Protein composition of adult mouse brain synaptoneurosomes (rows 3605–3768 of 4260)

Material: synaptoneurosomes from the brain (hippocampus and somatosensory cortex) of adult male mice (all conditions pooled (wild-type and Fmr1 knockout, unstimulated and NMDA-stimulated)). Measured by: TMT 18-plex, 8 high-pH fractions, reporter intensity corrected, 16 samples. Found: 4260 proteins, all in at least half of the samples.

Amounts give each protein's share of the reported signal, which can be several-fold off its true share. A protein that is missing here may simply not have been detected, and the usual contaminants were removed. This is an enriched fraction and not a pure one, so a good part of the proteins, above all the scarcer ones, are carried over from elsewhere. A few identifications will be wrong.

3605. Gfer (FAD-linked sulfhydryl oxidase ALR) [P56213] | 8.6 ppm, annotated in: mitochondrion
3606. Fam234a (Protein FAM234A) [Q8C0Z1] | 8.6 ppm, annotated in: membrane
3607. Cox20 (Cytochrome c oxidase assembly protein COX20, mitochondrial) [Q9D7J4] | 8.6 ppm, annotated in: mitochondrion
3608. Txndc9 (Thioredoxin domain-containing protein 9) [Q9CQ79] | 8.6 ppm, annotated in: cytoplasm and nucleus
3609. Eif2b4 (Translation initiation factor eIF2B subunit delta) [Q61749] | 8.6 ppm, annotated in: cytoplasm and cytosol
3610. Tcof1 (Treacle protein) [O08784] | 8.6 ppm, annotated in: nucleus and nucleolus
3611. Thrap3 (Thyroid hormone receptor-associated protein 3) [Q569Z6] | 8.5 ppm, annotated in: nucleus and nucleoplasm
3612. Sec61a2 (Protein transport protein Sec61 subunit alpha isoform 2) [Q9JLR1] | 8.5 ppm, annotated in: endoplasmic reticulum
3613. Smc3 (Structural maintenance of chromosomes protein 3) [Q9CW03] | 8.5 ppm, annotated in: nucleus and chromosome
3614. Zfyve27 (Protrudin) [Q3TXX3] | 8.5 ppm, annotated in: recycling endosome membrane and endoplasmic reticulum
3615. Phaf1 (Phagosome assembly factor 1) [Q922R1] | 8.5 ppm, annotated in: cytoplasm and preautophagosomal structure
3616. Hcn3 (Potassium/sodium hyperpolarization-activated cyclic nucleotide-gated channel 3) [O88705] | 8.5 ppm, annotated in: cell membrane
3617. Ubash3b (Ubiquitin-associated and SH3 domain-containing protein B) [Q8BGG7] | 8.5 ppm, annotated in: cytoplasm and nucleus
3618. Ctdspl2 (CTD small phosphatase-like protein 2) [Q8BG15] | 8.5 ppm
3619. Prag1 (Inactive tyrosine-protein kinase PRAG1) [Q571I4] | 8.4 ppm, annotated in: cytoplasm and nucleus
3620. Cops9 (COP9 signalosome complex subunit 9) [Q3U898] | 8.4 ppm, annotated in: nucleus and cytoplasm
3621. Ipo13 (Importin-13) [Q8K0C1] | 8.4 ppm, annotated in: cytoplasm and nucleus
3622. Pik3c3 (Phosphatidylinositol 3-kinase catalytic subunit type 3) [Q6PF93] | 8.4 ppm, annotated in: midbody and late endosome
3623. Gmppb (Mannose-1-phosphate guanylyltransferase catalytic subunit beta) [Q8BTZ7] | 8.4 ppm, annotated in: cytoplasm
3624. Arfip1 (Arfaptin-1) [G5E8V9] | 8.3 ppm, annotated in: Golgi
3625. Grsf1 (G-rich sequence factor 1) [Q8C5Q4] | 8.3 ppm, annotated in: mitochondrion
3626. Ksr2 (Kinase suppressor of Ras 2) [Q3UVC0] | 8.3 ppm, annotated in: cytoplasm and membrane
3627. Agps (Alkyldihydroxyacetonephosphate synthase, peroxisomal) [Q8C0I1] | 8.3 ppm, annotated in: peroxisome
3628. Olfm2 (Noelin-2) [Q8BM13] | 8.3 ppm, annotated in: secreted and synapse
3629. Atpaf1 (ATP synthase mitochondrial F1 complex assembly factor 1) [Q811I0] | 8.3 ppm, annotated in: mitochondrion
3630. Kif21b (Kinesin-like protein KIF21B) [Q9QXL1] | 8.3 ppm, annotated in: cytoplasm and cytoskeleton
3631. Eif3g (Eukaryotic translation initiation factor 3 subunit G) [Q9Z1D1] | 8.3 ppm, annotated in: cytoplasm and nucleus
3632. Retreg2 (Reticulophagy regulator 2) [Q6NS82] | 8.3 ppm, annotated in: endoplasmic reticulum
3633. Nfx1 (Transcriptional repressor NF-X1) [B1AY10] | 8.2 ppm, annotated in: nucleus
3634. Gabrd (Gamma-aminobutyric acid receptor subunit delta) [P22933] | 8.2 ppm, annotated in: cell membrane
3635. Ripor1 (Rho family-interacting cell polarization regulator 1) [Q68FE6] | 8.2 ppm, annotated in: cytoplasm and Golgi
3636. Phkg1 (Phosphorylase b kinase gamma catalytic chain, skeletal muscle/heart isoform) [P07934] | 8.2 ppm
3637. Purg (Purine-rich element-binding protein gamma) [Q8R4E6] | 8.2 ppm, annotated in: nucleus
3638. Hm13 (Signal peptide peptidase) [Q9D8V0] | 8.2 ppm, annotated in: endoplasmic reticulum and membrane
3639. Yars2 (Tyrosine--tRNA ligase, mitochondrial) [Q8BYL4] | 8.2 ppm, annotated in: mitochondrion
3640. Tceal3/Tceal5 (Transcription elongation factor A protein-like 3) [Q8R0A5] | 8.2 ppm, annotated in: nucleus
3641. Isca1 (Iron-sulfur cluster assembly 1 homolog, mitochondrial) [Q9D924] | 8.1 ppm, annotated in: mitochondrion
3642. Nacc1/Nacc2 (Nucleus accumbens-associated protein 1) [Q7TSZ8] | 8.1 ppm, annotated in: nucleus and cytoplasm
3643. Zdhhc8 (Palmitoyltransferase ZDHHC8) [Q5Y5T5] | 8.1 ppm, annotated in: Golgi and mitochondrion
3644. Prkag1 (5'-AMP-activated protein kinase subunit gamma-1) [O54950] | 8.1 ppm
3645. Pdxdc1 (Pyridoxal-dependent decarboxylase domain-containing protein 1) [Q99K01] | 8 ppm
3646. Ptbp1 (Polypyrimidine tract-binding protein 1) [P17225] | 8 ppm, annotated in: nucleus
3647. 1700025G04Rik (Uncharacterized protein C1orf21 homolog) [Q8K207] | 8 ppm
3648. Pip5k1a (Phosphatidylinositol 4-phosphate 5-kinase type-1 alpha) [P70182] | 7.9 ppm, annotated in: cell membrane and cytoplasm
3649. Tmem106b (Transmembrane protein 106B) [Q80X71] | 7.9 ppm, annotated in: late endosome membrane and lysosome
3650. Skic2 (Superkiller complex protein 2) [Q6NZR5] | 7.9 ppm, annotated in: nucleus and cytoplasm
3651. Cacna1c (Voltage-dependent L-type calcium channel subunit alpha-1C) [Q01815] | 7.9 ppm, annotated in: cell membrane and sarcolemma
3652. Tbk1 (Serine/threonine-protein kinase TBK1) [Q9WUN2] | 7.9 ppm, annotated in: cytoplasm
3653. Prpf6 (Pre-mRNA-processing factor 6) [Q91YR7] | 7.9 ppm, annotated in: nucleus and nucleoplasm
3654. Rab3d (Ras-related protein Rab-3D) [P35276] | 7.9 ppm, annotated in: cell membrane
3655. Dpy30 (Protein dpy-30 homolog) [Q99LT0] | 7.9 ppm, annotated in: nucleus and Golgi
3656. Psmg2 (Proteasome assembly chaperone 2) [Q9EST4] | 7.9 ppm, annotated in: nucleus
3657. Igfbp4 (Insulin-like growth factor-binding protein 4) [P47879] | 7.8 ppm, annotated in: secreted
3658. Kcnc2 (Voltage-gated potassium channel KCNC2) [Q14B80] | 7.8 ppm, annotated in: cell membrane and membrane
3659. Papss1 (Bifunctional 3'-phosphoadenosine 5'-phosphosulfate synthase 1) [Q60967] | 7.8 ppm
3660. Snw1 (SNW domain-containing protein 1) [Q9CSN1] | 7.7 ppm, annotated in: nucleus
3661. Nfat5 (Nuclear factor of activated T-cells 5) [Q9WV30] | 7.7 ppm, annotated in: nucleus and cytoplasm
3662. Spryd7 (SPRY domain-containing protein 7) [Q3TFQ1] | 7.7 ppm
3663. Rbm25 (RNA-binding protein 25) [B2RY56] | 7.7 ppm, annotated in: nucleus and cytoplasm
3664. Mia2 (Melanoma inhibitory activity protein 2) [Q91ZV0] | 7.7 ppm, annotated in: endoplasmic reticulum
3665. Dixdc1 (Dixin) [Q80Y83] | 7.7 ppm, annotated in: cell junction and focal adhesion
3666. Copg2 (Coatomer subunit gamma-2) [Q9QXK3] | 7.7 ppm, annotated in: cytoplasm and cytosol
3667. Csmd1 (CUB and sushi domain-containing protein 1) [Q923L3] | 7.6 ppm, annotated in: membrane
3668. Aars2 (Alanine--tRNA ligase, mitochondrial) [Q14CH7] | 7.6 ppm, annotated in: mitochondrion
3669. Plbd2 (Putative phospholipase B-like 2) [Q3TCN2] | 7.6 ppm, annotated in: lysosome
3670. Tcp11l1 (T-complex protein 11-like protein 1) [Q8BTG3] | 7.6 ppm
3671. Ano8 (Anoctamin-8) [Q6PB70] | 7.6 ppm, annotated in: cell membrane
3672. Son (Protein SON) [Q9QX47] | 7.6 ppm, annotated in: nucleus
3673. Rab3ip (Rab-3A-interacting protein) [Q68EF0] | 7.6 ppm, annotated in: cytoplasm and nucleus
3674. Q9D7E4 (UPF0449 protein C19orf25 homolog) | 7.6 ppm
3675. Nars2 (Asparaginyl-tRNA synthetase) [Q8BGV0] | 7.5 ppm, annotated in: mitochondrion
3676. Lrrtm2 (Leucine-rich repeat transmembrane neuronal protein 2) [Q8BGA3] | 7.5 ppm, annotated in: cell membrane and postsynaptic cell membrane
3677. Cdk16 (Cyclin-dependent kinase 16) [Q04735] | 7.5 ppm, annotated in: cytoplasm and cytoplasmic vesicle
3678. Kifap3 (Kinesin-associated protein 3) [P70188] | 7.5 ppm
3679. Polr2b (DNA-directed RNA polymerase II subunit RPB2) [Q8CFI7] | 7.5 ppm, annotated in: nucleus
3680. Cdc5l (Cell division cycle 5-like protein) [Q6A068] | 7.5 ppm, annotated in: nucleus and cytoplasm
3681. Slit2 (Slit homolog 2 protein) [Q9R1B9] | 7.4 ppm, annotated in: secreted
3682. Slc30a10 (Calcium/manganese antiporter SLC30A10) [Q3UVU3] | 7.4 ppm, annotated in: cell membrane and Golgi
3683. Ints3 (Integrator complex subunit 3) [Q7TPD0] | 7.4 ppm, annotated in: nucleus and cytoplasm
3684. Rab8a (Ras-related protein Rab-8A) [P55258] | 7.4 ppm, annotated in: cell membrane and Golgi
3685. Dpf2 (Zinc finger protein ubi-d4) [Q61103] | 7.4 ppm, annotated in: nucleus and cytoplasm
3686. Arhgef6 (Rho guanine nucleotide exchange factor 6) [Q8K4I3] | 7.4 ppm, annotated in: cell projection and lamellipodium
3687. Zranb2 (Zinc finger Ran-binding domain-containing protein 2) [Q9R020] | 7.3 ppm, annotated in: nucleus
3688. Aprt (Adenine phosphoribosyltransferase) [P08030] | 7.3 ppm, annotated in: cytoplasm
3689. Herc2 (E3 ubiquitin-protein ligase HERC2) [Q4U2R1] | 7.3 ppm, annotated in: cytoplasm and cytoskeleton
3690. Selenof (Selenoprotein F) [Q9ERR7] | 7.3 ppm, annotated in: endoplasmic reticulum
3691. Tnpo3 (Transportin-3) [Q6P2B1] | 7.3 ppm, annotated in: nucleus and cytoplasm
3692. Lama5 (Laminin subunit alpha-5) [Q61001] | 7.3 ppm, annotated in: secreted and extracellular space
3693. Sez6l (Seizure 6-like protein) [Q6P1D5] | 7.2 ppm, annotated in: cell membrane and endoplasmic reticulum
3694. Nop10 (H/ACA ribonucleoprotein complex subunit 3) [Q9CQS2] | 7.2 ppm, annotated in: nucleus and nucleolus
3695. Myrip (Rab effector MyRIP) [Q8K3I4] | 7.2 ppm, annotated in: cytoplasm and perinuclear region
3696. Lsm14a (Protein LSM14 homolog A) [Q8K2F8] | 7.2 ppm, annotated in: cytoplasm and p-body
3697. Metap1 (Methionine aminopeptidase 1) [Q8BP48] | 7.2 ppm, annotated in: cytoplasm
3698. Farsa (Phenylalanine--tRNA ligase alpha subunit) [Q8C0C7] | 7.2 ppm, annotated in: cytoplasm
3699. Cfap418 (Cilia- and flagella-associated protein 418) [Q3UJP5] | 7.2 ppm, annotated in: cytoplasm and photoreceptor inner segment
3700. Cdh12 (Cadherin-12) [Q5RJH3] | 7.2 ppm, annotated in: cell membrane
3701. Guf1 (Translation factor Guf1, mitochondrial) [Q8C3X4] | 7.2 ppm, annotated in: mitochondrion
3702. Moap1 (Modulator of apoptosis 1) [Q9ERH6] | 7.1 ppm, annotated in: cytoplasm and cytosol
3703. Tmed8 (Protein TMED8) [Q3UHI4] | 7.1 ppm
3704. Pcbd2 (Pterin-4-alpha-carbinolamine dehydratase 2) [Q9CZL5] | 7.1 ppm
3705. Lman2 (Vesicular integral-membrane protein VIP36) [Q9DBH5] | 7.1 ppm, annotated in: Golgi
3706. Marchf5 (E3 ubiquitin-protein ligase MARCHF5) [Q3KNM2] | 7.1 ppm, annotated in: mitochondrion and endoplasmic reticulum
3707. Ears2 (Nondiscriminating glutamyl-tRNA synthetase EARS2, mitochondrial) [Q9CXJ1] | 7.1 ppm, annotated in: mitochondrion
3708. Tmed2 (Transmembrane emp24 domain-containing protein 2) [Q9R0Q3] | 7.1 ppm, annotated in: cytoplasmic vesicle membrane and cytoplasmic vesicle
3709. Fxr2 (RNA-binding protein FXR2) [Q9WVR4] | 7.1 ppm, annotated in: cytoplasm and cytoplasmic ribonucleoprotein granule
3710. Rab8b (Ras-related protein Rab-8B) [P61028] | 7.1 ppm, annotated in: cell membrane and cytoplasmic vesicle
3711. Coq7 (NADPH-dependent 3-demethoxyubiquinone 3-hydroxylase, mitochondrial) [P97478] | 7.1 ppm, annotated in: mitochondrion
3712. Mrs2 (Magnesium transporter MRS2 homolog, mitochondrial) [Q5NCE8] | 7.1 ppm, annotated in: mitochondrion
3713. Scrib (Protein scribble homolog) [Q80U72] | 7 ppm, annotated in: cell membrane and cell junction
3714. Dmd (Dystrophin) [P11531] | 7 ppm, annotated in: cell membrane and sarcolemma
3715. Rasgrp2 (RAS guanyl-releasing protein 2) [Q9QUG9] | 7 ppm, annotated in: cytoplasm and cytosol
3716. Pptc7 (Protein phosphatase PTC7 homolog) [Q6NVE9] | 7 ppm, annotated in: mitochondrion
3717. Mfhas1 (Malignant fibrous histiocytoma-amplified sequence 1 homolog) [Q3V1N1] | 7 ppm, annotated in: cytoplasm
3718. Scoc (Short coiled-coil protein) [Q78YZ6] | 6.9 ppm, annotated in: Golgi and cytoplasm
3719. Srrt (Serrate RNA effector molecule homolog) [Q99MR6] | 6.9 ppm, annotated in: nucleus and nucleoplasm
3720. Rpl21 (Large ribosomal subunit protein eL21) [O09167] | 6.9 ppm, annotated in: cytoplasm and cytosol
3721. Zfyve19 (Abscission/NoCut checkpoint regulator) [Q9DAZ9] | 6.9 ppm, annotated in: cytoplasm and cytoskeleton
3722. Surf4 (Surfeit locus protein 4) [Q64310] | 6.9 ppm, annotated in: endoplasmic reticulum and Golgi
3723. Tns1 (Tensin-1) [E9Q0S6] | 6.9 ppm, annotated in: cell surface and cell junction
3724. Ppp4r4 (Serine/threonine-protein phosphatase 4 regulatory subunit 4) [Q8C0Y0] | 6.9 ppm, annotated in: cytoplasm
3725. Kif1b (Kinesin-like protein KIF1B) [Q60575] | 6.9 ppm, annotated in: cytoplasm and cytoskeleton
3726. Nalcn (Sodium leak channel NALCN) [Q8BXR5] | 6.9 ppm, annotated in: cell membrane
3727. Chchd2 (Coiled-coil-helix-coiled-coil-helix domain-containing protein 2) [Q9D1L0] | 6.8 ppm, annotated in: nucleus and mitochondrion
3728. Dhx30 (ATP-dependent RNA helicase DHX30) [Q99PU8] | 6.8 ppm, annotated in: cytoplasm and mitochondrion
3729. H2ax/H2ac21 (Histone H2AX) [P27661] | 6.8 ppm, annotated in: nucleus and chromosome
3730. Tgfbrap1 (Transforming growth factor-beta receptor-associated protein 1) [Q3UR70] | 6.8 ppm, annotated in: cytoplasm and early endosome
3731. Rnf114 (E3 ubiquitin-protein ligase RNF114) [Q9ET26] | 6.8 ppm, annotated in: cytoplasm and nucleus
3732. Gamt (Guanidinoacetate N-methyltransferase) [O35969] | 6.8 ppm, annotated in: cell projection and microvillus
3733. Ddx46 (Probable ATP-dependent RNA helicase DDX46) [Q569Z5] | 6.7 ppm, annotated in: nucleus and cajal body
3734. Habp4 (Intracellular hyaluronan-binding protein 4) [Q9JKS5] | 6.7 ppm, annotated in: nucleus and cytoplasm
3735. Chmp7 (Charged multivesicular body protein 7) [Q8R1T1] | 6.7 ppm, annotated in: cytoplasm and nucleus
3736. Sntb2 (Beta-2-syntrophin) [Q61235] | 6.7 ppm, annotated in: membrane and cytoplasmic vesicle
3737. Vps37b (Vacuolar protein sorting-associated protein 37B) [Q8R0J7] | 6.7 ppm, annotated in: late endosome membrane
3738. Ptpmt1 (Phosphatidylglycerophosphatase and protein-tyrosine phosphatase 1) [Q66GT5] | 6.6 ppm, annotated in: mitochondrion
3739. Sar1b (Small COPII coat GTPase SAR1B) [Q9CQC9] | 6.6 ppm, annotated in: endoplasmic reticulum and Golgi
3740. Bcar1 (Breast cancer anti-estrogen resistance protein 1) [Q61140] | 6.6 ppm, annotated in: cell junction and focal adhesion
3741. Smg1 (Serine/threonine-protein kinase SMG1) [Q8BKX6] | 6.6 ppm, annotated in: nucleus and cytoplasm
3742. Smc1a (Structural maintenance of chromosomes protein 1A) [Q9CU62] | 6.6 ppm, annotated in: nucleus and chromosome
3743. Cd44 (CD44 antigen) [P15379] | 6.5 ppm, annotated in: cell membrane and cell projection
3744. Bcas2 (Pre-mRNA-splicing factor SPF27) [Q9D287] | 6.5 ppm, annotated in: nucleus and nucleolus
3745. Osbpl3 (Oxysterol-binding protein-related protein 3) [Q9DBS9] | 6.5 ppm, annotated in: endoplasmic reticulum and cytoplasm
3746. Trappc14 (Trafficking protein particle complex subunit 14) [Q3UTZ3] | 6.5 ppm, annotated in: cytoplasm and cytoskeleton
3747. Rock1 (Rho-associated protein kinase 1) [P70335] | 6.5 ppm, annotated in: cytoplasm and cytoskeleton
3748. Selenoo (Protein adenylyltransferase SelO, mitochondrial) [Q9DBC0] | 6.5 ppm, annotated in: mitochondrion
3749. Jpt1 (Jupiter microtubule associated homolog 1) [P97825] | 6.5 ppm, annotated in: nucleus and cytoplasm
3750. Gm49510 (SH3 domain-binding protein 1) [A0A2R8W6I7] | 6.5 ppm
3751. Matn4 (Matrilin-4) [O89029] | 6.5 ppm, annotated in: secreted
3752. Gcn1 (Stalled ribosome sensor GCN1) [E9PVA8] | 6.5 ppm, annotated in: cytoplasm
3753. Ubr1 (E3 ubiquitin-protein ligase UBR1) [O70481] | 6.5 ppm, annotated in: cytoplasm and cytosol
3754. Apc2 (Adenomatous polyposis coli protein 2) [Q9Z1K7] | 6.5 ppm, annotated in: cytoplasm and cytoskeleton
3755. Adora1 (Adenosine receptor A1) [Q60612] | 6.5 ppm, annotated in: cell membrane
3756. Fbxo38 (F-box only protein 38) [Q8BMI0] | 6.5 ppm, annotated in: cytoplasm and cytosol
3757. Znfx1 (NFX1-type zinc finger-containing protein 1) [Q8R151] | 6.4 ppm, annotated in: mitochondrion and cytoplasm
3758. Nrdc (Nardilysin) [Q8BHG1] | 6.4 ppm, annotated in: mitochondrion and cell projection
3759. Acbd3 (Golgi resident protein GCP60) [Q8BMP6] | 6.4 ppm, annotated in: Golgi and mitochondrion
3760. Rps6ka2/Rps6ka3 (Ribosomal protein S6 kinase alpha-2) [Q9WUT3] | 6.4 ppm, annotated in: nucleus and cytoplasm
3761. Tenm3 (Teneurin-3) [Q9WTS6] | 6.3 ppm, annotated in: cell membrane and cell projection
3762. Dlg5 (Disks large homolog 5) [E9Q9R9] | 6.3 ppm, annotated in: cell junction and cell membrane
3763. Nid2 (Nidogen-2) [O88322] | 6.3 ppm, annotated in: secreted and extracellular space
3764. Rnf150 (RING finger protein 150) [Q5DTZ6] | 6.3 ppm, annotated in: membrane
3765. Myorg (Myogenesis-regulating glycosidase) [Q69ZQ1] | 6.3 ppm, annotated in: nucleus and endoplasmic reticulum
3766. Nectin3 (Nectin-3) [Q9JLB9] | 6.3 ppm, annotated in: cell membrane and postsynaptic cell membrane
3767. Nup62 (Nuclear pore glycoprotein p62) [Q63850] | 6.3 ppm, annotated in: nucleus and nuclear pore complex
3768. Cygb (Cytoglobin) [Q9CX80] | 6.3 ppm, annotated in: cytoplasm and nucleus